STE5 – Protein STE5 in Saccharomyces cerevisiae [P32917]

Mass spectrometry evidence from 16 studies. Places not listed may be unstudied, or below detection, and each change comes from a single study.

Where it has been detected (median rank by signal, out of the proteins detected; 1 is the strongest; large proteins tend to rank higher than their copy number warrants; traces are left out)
* cultured cells  no. 2200 of 4200 (6 studies, 1500 to 3000)

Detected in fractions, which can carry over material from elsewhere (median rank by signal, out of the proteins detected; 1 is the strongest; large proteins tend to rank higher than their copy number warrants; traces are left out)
* cultured cells, chromatin  no. 790 of 4600 (1 study)

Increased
* Saccharomyces cerevisiae anchor-away strain cells | 42 °C for 30 min vs 25 °C, control strain | 2.4-fold (n=3)
* Saccharomyces cerevisiae cells | 2 h recovery vs YPE growth, wild type | 1.8-fold (n=3)

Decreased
* wild-type Saccharomyces cerevisiae cells grown in SCD medium | tunicamycin (4 h) vs untreated | quantified only in WT untreated (n=4)
* Saccharomyces cerevisiae BY4741 cells | 2 h glycerol at 37°C vs glucose, wild type | 2.1-fold (n=4)
* clarified lysate of Saccharomyces cerevisiae BY4742 cells from log-phase culture | desiccated and rehydrated soluble fraction vs total lysate | 2.2-fold (n=3)

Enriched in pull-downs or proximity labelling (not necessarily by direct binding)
* anti-GFP pull-downs from Saccharomyces cerevisiae cells expressing GFP or GFP-Sgt1 | GFP-Sgt1 pull-down vs GFP alone, at 30 °C | 2.6-fold (n=4)
* GFP-trap pull-downs from Saccharomyces cerevisiae W303 cells | Mcm4-GFP pull-down vs untagged control, both with MMS | quantified only in Mcm4-GFP, MMS (n=3)

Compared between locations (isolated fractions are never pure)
* Saccharomyces cerevisiae cells expressing Elo3 bait grown in SCD complete medium | Elo3-isolated ER membranes vs whole cell lysate | 2-fold higher (n=3)
* Saccharomyces cerevisiae cells expressing Rtn1 bait grown in SCD complete medium | Rtn1-isolated ER membranes vs whole cell lysate | 2-fold higher (n=3)

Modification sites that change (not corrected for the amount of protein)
* S120 phosphorylation (P32917): Saccharomyces cerevisiae wild-type cells grown in synthetic dextrose complete medium | nitrogen starvation vs exponential growth, wild type | 2.3-fold lower (n=6)
* S120 phosphorylation (P32917): Saccharomyces cerevisiae BY4741 cells | starvation vs exponential growth | 3.3-fold lower (n=2)
* S126 phosphorylation (P32917): Saccharomyces cerevisiae wild-type cells grown in synthetic dextrose complete medium | nitrogen starvation vs exponential growth, wild type | 1.8-fold lower (n=6)
* S329 phosphorylation (P32917): Saccharomyces cerevisiae wild-type cells grown in synthetic dextrose complete medium | nitrogen starvation vs exponential growth, wild type | 2-fold lower (n=6)
* S43 phosphorylation (P32917): Saccharomyces cerevisiae wild-type cells grown in synthetic dextrose complete medium | nitrogen starvation vs exponential growth, wild type | 1.7-fold lower (n=6)
* S43 phosphorylation (P32917): Saccharomyces cerevisiae BY4741 cells | starvation vs exponential growth | quantified only in Exponential (n=2)
* S577 phosphorylation (P32917): Saccharomyces cerevisiae cells grown in synthetic dextrose complete medium | rim15 deletion vs wild type, both treated with rapamycin for 1 h | 2.6-fold higher (n=3)
* S62 phosphorylation (P32917): Saccharomyces cerevisiae wild-type cells grown in synthetic dextrose complete medium | nitrogen starvation vs exponential growth, wild type | 3.6-fold lower (n=6)
* S69 phosphorylation (P32917): Saccharomyces cerevisiae wild-type cells grown in synthetic dextrose complete medium | nitrogen starvation vs exponential growth, wild type | 3.8-fold lower (n=6)
* S898 phosphorylation (P32917): Saccharomyces cerevisiae BY4741 cells | starvation vs exponential growth | 3.4-fold lower (n=2)
* T267 phosphorylation (P32917): Saccharomyces cerevisiae wild-type cells grown in synthetic dextrose complete medium | nitrogen starvation vs exponential growth, wild type | 2.4-fold lower (n=6)
* T41 phosphorylation (P32917): Saccharomyces cerevisiae wild-type cells grown in synthetic dextrose complete medium | nitrogen starvation vs exponential growth, wild type | 2.3-fold lower (n=6)
* T41 phosphorylation (P32917): Saccharomyces cerevisiae BY4741 cells | starvation vs exponential growth | quantified only in Exponential (n=2)
* T894 phosphorylation (P32917): Saccharomyces cerevisiae BY4741 cells | starvation vs exponential growth | 3-fold lower (n=2)